Title: PF3D7_0321500 – Peptidase, putative in Plasmodium falciparum [O97289]

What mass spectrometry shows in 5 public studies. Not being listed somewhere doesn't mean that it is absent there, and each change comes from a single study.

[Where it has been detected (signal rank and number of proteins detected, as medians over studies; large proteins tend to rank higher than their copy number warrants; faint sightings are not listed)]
* cultured cells  no. 1800 of 3500 (1 study)
* gametocytes  no. 2200 of 4300 (1 study)
* asexual blood stage (Plasmodium falciparum with Homo sapiens)  no. 3300 of 5900 (1 study)

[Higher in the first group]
* GID1 knockout vs wild type — Plasmodium falciparum parasites in cultured human red blood cells, whole cell lysate — 1.7× (n=5)
* GID2 knockout vs wild type — Plasmodium falciparum parasites in cultured human red blood cells, whole cell lysate — 2.2× (n=5)

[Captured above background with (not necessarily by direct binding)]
* PhIL1-BirA-GFP with biotin vs wild-type 3D7 with biotin — streptavidin pull-downs from Plasmodium falciparum PfPhIL1-BirA-GFP blood-stage parasites vs streptavidin pull-downs from Plasmodium falciparum 3D7 blood-stage parasites — 4.6× (n=2)
* PhIL1-BirA-GFP with biotin vs wild-type 3D7 with biotin — streptavidin pull-downs from Plasmodium falciparum PfPhIL1-BirA-GFP blood-stage parasites, biotinylated peptide eluate vs streptavidin pull-downs from Plasmodium falciparum 3D7 blood-stage parasites, biotinylated peptide eluate — 3× (n=2)
* PfSAMS-GFP-BirA pull-down vs wild-type NF54 control pull-down — streptavidin pull-downs from schizont-stage Plasmodium falciparum NF54 parasites cultured in human erythrocytes — quantified only in PfSAMS BioID (n=3)